# EBNA1BP2 EBNA1 binding protein 2, Gallus gallus

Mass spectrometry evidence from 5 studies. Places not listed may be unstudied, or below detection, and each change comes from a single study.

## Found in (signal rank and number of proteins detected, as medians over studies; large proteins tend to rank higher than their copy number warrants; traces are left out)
midbrain: no. 560 of 5800 (1 study)
DT40 cells: no. 1100 of 5100 (2 studies, 600 to 1600)
bursa of Fabricius (Gallus gallus with Reticuloendotheliosis virus): no. 1700 of 5600 (1 study)
chondrogenic micromass culture: no. 1800 of 5900 (1 study)

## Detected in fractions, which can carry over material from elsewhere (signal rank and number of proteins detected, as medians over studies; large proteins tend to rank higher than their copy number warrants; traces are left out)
DT40 cells, chromatin: no. 350 of 4200 (1 study)

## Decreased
chondrogenic micromass cultures from chicken embryonic limb bud chondroprogenitor cells; day 15 vs day 1 of chondrogenic culture: 1.5-fold (n=3)
chondrogenic micromass cultures from chicken embryonic limb bud chondroprogenitor cells; day 6 vs day 1 of chondrogenic culture: 3.5-fold (n=3)